# COPB2 Coatomer subunit beta' in Equus caballus

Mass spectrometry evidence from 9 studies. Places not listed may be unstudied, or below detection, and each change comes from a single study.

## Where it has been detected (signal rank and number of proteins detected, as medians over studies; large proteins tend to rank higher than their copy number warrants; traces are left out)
myofibroblasts [rank 290 of 3200 (1 study)]
articular cartilage [rank 420 of 3000 (1 study)]
common digital extensor tendon [rank 560 of 3800 (1 study)]
deep digital flexor tendon [rank 590 of 3900 (1 study)]
superficial digital flexor tendon [rank 650 of 4600 (1 study)]
endometrium [rank 490 of 2000 (1 study)]
synovial fluid [rank 280 of 670 (1 study)]
yolk sac fluid [rank 340 of 660 (1 study)]
dental pulp [rank 520 of 880 (1 study)]
right atrium [rank 1500 of 4800 (1 study)]
right ventricle [rank 1800 of 4600 (1 study)]
left ventricle [rank 1800 of 4500 (1 study)]
left atrium [rank 1900 of 3800 (2 studies, 1600 to 2100)]